**Caenorhabditis elegans pfd-1 (Probable prefoldin subunit 1)**

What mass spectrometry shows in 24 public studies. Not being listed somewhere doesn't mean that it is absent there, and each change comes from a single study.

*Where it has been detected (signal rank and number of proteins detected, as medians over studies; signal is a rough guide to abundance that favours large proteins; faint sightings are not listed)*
- whole organism | rank 740 of 4100 (6 studies, 500 to 1400)
- L4 larva | rank 810 of 3800 (2 studies, 660 to 950)
- whole body | rank 1000 of 5100 (7 studies, 770 to 2500)
- young adult | rank 1400 of 5200 (2 studies, 940 to 2000)
- adult worm | rank 980 of 2100 (1 study)
- whole animal | rank 1900 of 4700 (4 studies, 910 to 3400)
- dauer larva | rank 1600 of 3100 (1 study)
- gonad | rank 1500 of 2500 (1 study)
- larva | rank 1700 of 3300 (1 study)

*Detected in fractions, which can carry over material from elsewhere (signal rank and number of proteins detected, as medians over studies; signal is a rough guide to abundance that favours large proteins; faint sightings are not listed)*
- L4 larva, mitochondria | rank 1700 of 5900 (1 study)

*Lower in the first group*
- single whole adult Caenorhabditis elegans worms | adult day 10 vs adult day 1 | 1.5-fold (n=10)
- whole adult Caenorhabditis elegans npr-8 mutant worms | Pseudomonas aeruginosa PA14 infection vs E. coli OP50 in npr-8 mutant worms | 4.9-fold (n=5)

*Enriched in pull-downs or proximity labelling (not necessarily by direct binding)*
- streptavidin pull-downs of biotinylated proteins from whole Caenorhabditis elegans animals | DAF-16::TurboID pull-down in daf-2(e1370) vs control line pull-down | quantified only in DAF-16 daf-2 (n=3)

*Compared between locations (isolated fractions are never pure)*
- Caenorhabditis elegans | gonad vs intestine | 5.3-fold higher (n=3)